## nemA – N-ethylmaleimide reductase in Escherichia coli

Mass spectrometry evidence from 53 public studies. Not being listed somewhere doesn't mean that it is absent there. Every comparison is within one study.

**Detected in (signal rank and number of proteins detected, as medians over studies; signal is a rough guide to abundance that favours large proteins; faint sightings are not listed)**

adhered cells — #200 of 950 (1 study)
cultured cells (Escherichia coli with Piromyces finnis) — #520 of 1600 (1 study)
biofilm — #780 of 2100 (2 studies, 490 to 1100)
cultured cells — #860 of 1900 (46 studies, middle half 620 to 1000)
cultured cells (Escherichia coli with Escherichia virus T7) — #1000 of 2700 (1 study)
cultured cells (Escherichia coli with Eggerthella lenta) — #810 of 1300 (1 study)
cultured cells (Escherichia coli with Escherichia phage hildybeyeler) — #1300 of 2400 (1 study)

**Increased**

Escherichia coli K-12 cells growing in LB | 45 min outgrowth vs stationary phase (0 min) | 3.4x (n=2)
Escherichia coli K-12 cells growing in LB | 90 min outgrowth vs stationary phase (0 min) | 7x (n=2)
Escherichia coli K-12 DH5α cells grown in M9LB medium | exponential phase vs lag phase | 1.3x (n=3)
Escherichia coli K-12 MG1655 cultures | lon E240K suppressor vs rnpA49 parent, both at 40 C | 1.4x (n=2)
Escherichia coli BW25113 cells grown in Mueller Hinton broth, stationary phase | tolC ybjP double deletion vs wild type, stationary phase | 1.5x (n=3)

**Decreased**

Escherichia coli K-12 cells adhered for 3 h to hyaluronic acid hydrogels | soft HA gel (44 Pa) vs stiffer HA gel (2 kPa) | 2.1x (n=3)
Escherichia coli MG1655 cells grown in LB | dnaKJ deletion vs wild type | 2.8x (n=2)
Escherichia coli clinical strain B36 cells | human serum vs RPMI medium, 2 h | 1.9x (n=6)
Escherichia coli K-12 cultures grown in LB | carbon starvation (4 h in M9 salts without carbon) vs exponential growth in LB | 230x (n=2)
Escherichia coli K-12 MG1655 cells grown in Gutnick minimal medium and nitrogen-starved for 24 h | hfq deletion vs wild type | 1.6x (n=3)
Escherichia coli ATCC 25922 grown to early stationary phase in Mueller-Hinton broth | nitroxoline-resistant mutant M10 vs wild type | 1.8x (n=4)
Escherichia coli K-12 MG1655 cultures | 5x rnpA49 amplification vs rnpA49 parent, both at 30 C | 1.3x (n=2)
soluble fraction of E. coli delta metC cells grown in minimal medium to stationary phase | Resc4 expression vs natural metC expression | 2.4x (n=3)